## Sus scrofa GATAD2A GATA zinc finger domain containing 2A

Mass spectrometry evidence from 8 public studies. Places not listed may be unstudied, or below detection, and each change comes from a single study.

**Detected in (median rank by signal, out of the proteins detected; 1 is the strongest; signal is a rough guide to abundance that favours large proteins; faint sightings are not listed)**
- granulosa cells [no. 1100 of 4300 (1 study)]
- cecum [no. 1400 of 3500 (1 study)]
- duodenum [no. 1500 of 3500 (1 study)]
- ileum [no. 1500 of 3300 (1 study)]
- jejunum [no. 1600 of 3500 (1 study)]
- endometrium [no. 2100 of 5100 (1 study)]
- pancreas [no. 2800 of 6500 (2 studies, 1400 to 4300)]
- pancreatic ductal organoids [no. 3400 of 8300 (1 study)]
- anterior pituitary cells [no. 3700 of 6400 (1 study)]
- lung [no. 4100 of 6100 (1 study)]